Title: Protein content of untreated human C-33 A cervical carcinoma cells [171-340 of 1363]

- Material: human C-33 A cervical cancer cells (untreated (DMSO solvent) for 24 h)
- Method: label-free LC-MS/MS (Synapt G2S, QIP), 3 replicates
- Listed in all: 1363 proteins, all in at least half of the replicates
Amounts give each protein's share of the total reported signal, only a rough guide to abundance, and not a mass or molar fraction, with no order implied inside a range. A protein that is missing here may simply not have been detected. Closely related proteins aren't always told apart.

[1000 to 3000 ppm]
ACLY (ATP-citrate synthase) [P53396]; ARF1 (ADP-ribosylation factor 1) [P84077]; ARF3 (ADP-ribosylation factor 3) [P61204]; CAND1 (Cullin-associated NEDD8-dissociated protein 1) [Q86VP6]; CNN2 (Calponin-2) [Q99439]; CSE1L (Exportin-2) [P55060]; DDX39A (ATP-dependent RNA helicase DDX39A) [O00148]; DDX39B (Spliceosome RNA helicase DDX39B) [Q13838]; DDX3Y (ATP-dependent RNA helicase DDX3Y) [O15523]; DES (Desmin) [P17661]; EEF1B2 (Elongation factor 1-beta) [P24534]; EEF1D (Elongation factor 1-delta) [P29692]; EIF2S3 (Eukaryotic translation initiation factor 2 subunit 3) [P41091]; EIF4G1 (Eukaryotic translation initiation factor 4 gamma 1) [Q04637]; EIF5A (Eukaryotic translation initiation factor 5A-1) [P63241]; EZR (Ezrin) [P15311]; H2AC4 (Histone H2A type 1-B/E) [P04908]; H2AZ1 (Histone H2A.Z) [P0C0S5]; HNRNPA3 (Heterogeneous nuclear ribonucleoprotein A3) [P51991]; HNRNPD (Heterogeneous nuclear ribonucleoprotein D0) [Q14103]; HNRNPL (Heterogeneous nuclear ribonucleoprotein L) [P14866]; HNRNPR (Heterogeneous nuclear ribonucleoprotein R) [O43390]; HSP90AA4P (Putative heat shock protein HSP 90-alpha A4) [Q58FG1]; HSP90AB4P (Putative heat shock protein HSP 90-beta 4) [Q58FF6]; HSPA9 (Stress-70 protein, mitochondrial) [P38646]; ILF3 (Interleukin enhancer-binding factor 3) [Q12906]; IMPDH2 (Inosine-5'-monophosphate dehydrogenase 2) [P12268].
KHSRP (Far upstream element-binding protein 2) [Q92945]; KPNA2 (Importin subunit alpha-1) [P52292]; MATR3 (Matrin-3) [P43243]; MDH1 (Malate dehydrogenase, cytoplasmic) [P40925]; MDH2 (Malate dehydrogenase, mitochondrial) [P40926]; MSN (Moesin) [P26038]; MTHFD1 (C-1-tetrahydrofolate synthase, cytoplasmic) [P11586]; NACA (Nascent polypeptide-associated complex subunit alpha, muscle-specific form) [E9PAV3]; NONO (Non-POU domain-containing octamer-binding protein) [Q15233]; PABPC4 (Polyadenylate-binding protein 4) [Q13310]; PARP1 (Poly [ADP-ribose] polymerase 1) [P09874]; PDIA3 (Protein disulfide-isomerase A3) [P30101]; PPA1 (Inorganic pyrophosphatase) [Q15181]; PPIAL4A (Peptidyl-prolyl cis-trans isomerase A-like 4A) [Q9Y536]; PRDX2 (Peroxiredoxin-2) [P32119]; PRDX6 (Peroxiredoxin-6) [P30041]; PRMT1 (Protein arginine N-methyltransferase 1) [Q99873]; PSAT1 (Phosphoserine aminotransferase) [Q9Y617]; RBBP4 (Histone-binding protein RBBP4) [Q09028]; RBBP7 (Histone-binding protein RBBP7) [Q16576]; RPL12 (Large ribosomal subunit protein uL11) [P30050]; RPL13A (Large ribosomal subunit protein uL13) [P40429]; RPL15 (Large ribosomal subunit protein eL15) [P61313]; RPL24 (Large ribosomal subunit protein eL24) [P83731]; RPL27A (Large ribosomal subunit protein uL15) [P46776]; RPL30 (Large ribosomal subunit protein eL30) [P62888]; RPL5 (Large ribosomal subunit protein uL18) [P46777].
RPL6 (Large ribosomal subunit protein eL6) [Q02878]; RPLP0P6 (Putative ribosomal protein uL10-like) [Q8NHW5]; RPLP2 (Large ribosomal subunit protein P2) [P05387]; RPS11 (Small ribosomal subunit protein uS17) [P62280]; RPS16 (Small ribosomal subunit protein uS9) [P62249]; RPS19 (Small ribosomal subunit protein eS19) [P39019]; RPS25 (Small ribosomal subunit protein eS25) [P62851]; RUVBL2 (RuvB-like 2) [Q9Y230]; SF3B3 (Splicing factor 3B subunit 3) [Q15393]; SFN (14-3-3 protein sigma) [P31947]; SFPQ (Splicing factor, proline- and glutamine-rich) [P23246]; SNRPD3 (Small nuclear ribonucleoprotein Sm D3) [P62318]; SSRP1 (FACT complex subunit SSRP1) [Q08945]; TKT (Transketolase) [P29401]; TRIM28 (Transcription intermediary factor 1-beta) [Q13263]; UCHL1 (Ubiquitin carboxyl-terminal hydrolase isozyme L1) [P09936].

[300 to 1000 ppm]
ANP32A (Acidic leucine-rich nuclear phosphoprotein 32 family member A) [P39687]; ANP32B (Acidic leucine-rich nuclear phosphoprotein 32 family member B) [Q92688]; ANXA5 (Annexin A5) [P08758]; ARF4 (ADP-ribosylation factor 4) [P18085]; ARF5 (ADP-ribosylation factor 5) [P84085]; CACYBP (Calcyclin-binding protein) [Q9HB71]; CALM2 (Calmodulin-2) [P0DP24]; CFL2 (Cofilin-2) [Q9Y281]; CLIC1 (Chloride intracellular channel protein 1) [O00299]; CLTCL1 (Clathrin heavy chain 2) [P53675]; CYFIP1 (Cytoplasmic FMR1-interacting protein 1) [Q7L576]; CYFIP2 (Cytoplasmic FMR1-interacting protein 2) [Q96F07]; DDX21 (Nucleolar RNA helicase 2) [Q9NR30]; EFTUD2 (116 kDa U5 small nuclear ribonucleoprotein component) [Q15029]; EIF3B (Eukaryotic translation initiation factor 3 subunit B) [P55884].
EIF4G2 (Eukaryotic translation initiation factor 4 gamma 2) [P78344]; EIF5A2 (Eukaryotic translation initiation factor 5A-2) [Q9GZV4]; EIF5AL1 (Eukaryotic translation initiation factor 5A-1-like) [Q6IS14]; ENO2 (Gamma-enolase) [P09104]; FABP5 (Fatty acid-binding protein 5) [Q01469]; FKBP4 (Peptidyl-prolyl cis-trans isomerase FKBP4) [Q02790]; FUBP1 (Far upstream element-binding protein 1) [Q96AE4]; FUS (RNA-binding protein FUS) [P35637]; G3BP1 (Ras GTPase-activating protein-binding protein 1) [Q13283]; GART (Trifunctional purine biosynthetic protein adenosine-3) [P22102]; GLO1 (Lactoylglutathione lyase) [Q04760]; GPS1 (COP9 signalosome complex subunit 1) [Q13098]; H2AC1 (Histone H2A type 1-A) [Q96QV6]; H2AX (Histone H2AX) [P16104]; HMGB1P1 (High mobility group protein B1-like 1) [B2RPK0].
HNRNPAB (Heterogeneous nuclear ribonucleoprotein A/B) [Q99729]; HNRNPCL1 (Heterogeneous nuclear ribonucleoprotein C-like 1) [O60812]; HNRNPCL2 (Heterogeneous nuclear ribonucleoprotein C-like 2) [B2RXH8]; HNRNPCL3 (Heterogeneous nuclear ribonucleoprotein C-like 3) [B7ZW38]; HNRNPDL (Heterogeneous nuclear ribonucleoprotein D-like) [O14979]; HSPA4L (Heat shock 70 kDa protein 4L) [O95757]; HSPA7 (Putative heat shock 70 kDa protein 7) [P48741]; ILF2 (Interleukin enhancer-binding factor 2) [Q12905]; INA (Alpha-internexin) [Q16352]; IPO7 (Importin-7) [O95373]; LDHAL6A (L-lactate dehydrogenase A-like 6A) [Q6ZMR3]; LDHC (L-lactate dehydrogenase C chain) [P07864]; MAGEA1 (Melanoma-associated antigen 1) [P43355]; MAGEA10 (Melanoma-associated antigen 10) [P43363]; MAGEA8 (Melanoma-associated antigen 8) [P43361].
MCM2 (DNA replication licensing factor MCM2) [P49736]; MIF (Macrophage migration inhibitory factor) [P14174]; MYH10 (Myosin-10) [P35580]; MYL6 (Myosin light polypeptide 6) [P60660]; NAP1L1 (Nucleosome assembly protein 1-like 1) [P55209]; NARS1 (Asparagine--tRNA ligase, cytoplasmic) [O43776]; NUDC (Nuclear migration protein nudC) [Q9Y266]; P4HB (Protein disulfide-isomerase) [P07237]; PABPC1L (Polyadenylate-binding protein 1-like) [Q4VXU2]; PCBP3 (Poly(rC)-binding protein 3) [P57721]; PCNA (Proliferating cell nuclear antigen) [P12004]; PDIA4 (Protein disulfide-isomerase A4) [P13667]; PDIA6 (Protein disulfide-isomerase A6) [Q15084]; PEBP1 (Phosphatidylethanolamine-binding protein 1) [P30086]; PFAS (Phosphoribosylformylglycinamidine synthase) [O15067].
PGAM2 (Phosphoglycerate mutase 2) [P15259]; PGD (6-phosphogluconate dehydrogenase, decarboxylating) [P52209]; PGK2 (Phosphoglycerate kinase 2) [P07205]; PHB1 (Prohibitin 1) [P35232]; PPIB (Peptidyl-prolyl cis-trans isomerase B) [P23284]; PPP1CA (Serine/threonine-protein phosphatase PP1-alpha catalytic subunit) [P62136]; PPP2R1A (Serine/threonine-protein phosphatase 2A 65 kDa regulatory subunit A alpha isoform) [P30153]; PRPH (Peripherin) [P41219]; PSMA6 (Proteasome subunit alpha type-6) [P60900]; PSMD11 (26S proteasome non-ATPase regulatory subunit 11) [O00231]; PSMD2 (26S proteasome non-ATPase regulatory subunit 2) [Q13200]; PTGES3 (Prostaglandin E synthase 3) [Q15185]; RBMX (RNA-binding motif protein, X chromosome) [P38159]; RDX (Radixin) [P35241]; RPL11 (Large ribosomal subunit protein uL5) [P62913].
RPL14 (Large ribosomal subunit protein eL14) [P50914]; RPL17 (Large ribosomal subunit protein uL22) [P18621]; RPL18A (Large ribosomal subunit protein eL20) [Q02543]; RPL26 (Large ribosomal subunit protein uL24) [P61254]; RPL27 (Large ribosomal subunit protein eL27) [P61353]; RPL3 (Large ribosomal subunit protein uL3) [P39023]; RPL32 (Large ribosomal subunit protein eL32) [P62910]; RPL36 (Large ribosomal subunit protein eL36) [Q9Y3U8]; RPL38 (Large ribosomal subunit protein eL38) [P63173]; RPL8 (Large ribosomal subunit protein uL2) [P62917]; RPS13 (Small ribosomal subunit protein uS15) [P62277]; RPS15A (Small ribosomal subunit protein uS8) [P62244]; RPS27 (Small ribosomal subunit protein eS27) [P42677]; RPS6 (Small ribosomal subunit protein eS6) [P62753]; RPS7 (Small ribosomal subunit protein eS7) [P62081].
SNRNP200 (U5 small nuclear ribonucleoprotein 200 kDa helicase) [O75643]; SSB (Lupus La protein) [P05455]; ST13 (Hsc70-interacting protein) [P50502]; SUPT16H (FACT complex subunit SPT16) [Q9Y5B9]; TALDO1 (Transaldolase) [P37837]; TARS1 (Threonine--tRNA ligase 1, cytoplasmic) [P26639]; TPM3 (Tropomyosin alpha-3 chain) [P06753]; TXN (Thioredoxin) [P10599]; WDR1 (WD repeat-containing protein 1) [O75083]; XPO1 (Exportin-1) [O14980].